Title: Negative-ion metabolite changes in water-dipped 'Chuanzhihong' apricot fruit after 8 days at 25 °C

Apricots dipped in distilled water were stored at 25 °C and 80% relative humidity for 8 days, allowing ripening and early senescence. They were compared with fruit sampled at the start of storage. Metabolites were measured with a widely targeted negative-mode UPLC-MS/MS panel.

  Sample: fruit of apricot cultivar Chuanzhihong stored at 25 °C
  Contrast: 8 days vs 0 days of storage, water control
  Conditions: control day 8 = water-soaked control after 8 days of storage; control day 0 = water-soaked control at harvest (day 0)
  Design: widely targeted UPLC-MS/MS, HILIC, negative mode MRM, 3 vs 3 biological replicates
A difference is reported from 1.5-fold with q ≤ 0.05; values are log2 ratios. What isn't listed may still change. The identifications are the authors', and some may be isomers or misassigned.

Of 721 compounds tested, 16 were higher and 14 lower in “control day 8” than in “control day 0”.

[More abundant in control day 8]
  1-O-Cinnamoylglucose | +2.8, q=0.05
  O-Caffeoyl maltotriose | +2.7, q=0.03
  4-O-Galloyl-1-O-cinnamoyl-beta-D-glucose (tentative) | +2.2, q=0.04
  4-Hydroxyacetophenone | +2.1, q=0.05
  3'-p-Coumaroyl-sucrose | +1.7, q=0.05
  3,4-Dihydrocoumarin | +1.6, q=0.03
  Lariciresinol 4'-O-glucoside (tentative) | +1.4, q=0.05
  Arbutin | +1.4, q=0.05
  Phosphoenolpyruvic acid | +1.3, q=0.03
  Rosmarinic acid 3'-O-glucoside | +1.2, q=0.03
  Trp-Phe | +1.2, q=0.05
  Glucuronic acid (tentative) | +1.0, q=0.04
  Myrianthic acid | +0.9, q=0.03
  Galacturonic acid (tentative) | +0.9, q=0.03
  Aspartic acid (tentative) | +0.8, q=0.05
  Abscisic acid | +0.8, q=0.03

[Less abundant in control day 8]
  4-[3-(4,8-Dimethylnona-3,7-dienyl)-3-methyloxiran-2-yl]butan-2-one (tentative) | -2.5, q=0.05
  alpha-Linolenic acid (tentative) | -2.4, q=0.05
  gamma-Linolenic acid (tentative) | -2.4, q=0.05
  Rugosic acid A | -1.6, q=0.03
  Quinic acid O-di-glucuronic acid | -1.5, q=0.03
  Disinapoyl glucoside | -1.5, q=0.05
  Xanthosine | -1.4, q=0.03
  Sorbitol 6-phosphate | -1.3, q=0.05
  N-(1-Deoxy-1-fructosyl)asparagine | -1.1, q=0.05
  3-Hydroxy-3-methyl-2-oxopentanoic acid | -1.1, q=0.05
  3-hydroxy-6-(2-hydroxyethyl)-2,7-bis(hydroxymethyl)-2,5-dimethyl-3H-inden-1-one | -1.0, q=0.05
  2-Oxoglutaric acid | -0.9, q=0.03
  Galactitol (tentative) | -0.7, q=0.05
  Mannitol (tentative) | -0.7, q=0.04

Cinnamoyl and coumaroyl sugar esters rise several-fold, and abscisic acid, a hormone linked to fruit ripening, increases about 1.8-fold. Alpha- and gamma-linolenic acid both fall by the same 5.2-fold, which probably reflects a single signal assigned to two isomers. Fruit dipped in the nitric oxide donor sodium nitroprusside show largely the same shifts after storage.